Homomethionine

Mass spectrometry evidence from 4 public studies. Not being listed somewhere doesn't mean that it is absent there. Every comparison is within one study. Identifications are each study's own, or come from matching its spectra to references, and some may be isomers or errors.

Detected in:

- mother bulb (Corydalis yanhusuo): 1 study
- son bulb (Corydalis yanhusuo): 1 study
- fruit (Eriobotrya japonica): 1 study
- feces (Mus musculus): 1 study
- CD8+ T cells (Mus musculus): 1 study

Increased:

- feces of female C57BL/6J mice bearing subcutaneous tumors | high-cellulose purified diet with 8% inulin vs low-fiber purified diet, both with anti-PD-1 | 3.5× (n=6)

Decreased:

- son bulbs of field-grown Corydalis yanhusuo | maturity period vs expansion period | 2× (n=3)

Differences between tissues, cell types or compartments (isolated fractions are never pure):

- Corydalis yanhusuo | son bulb vs mother bulb, maturity period | 2.2× lower (n=3)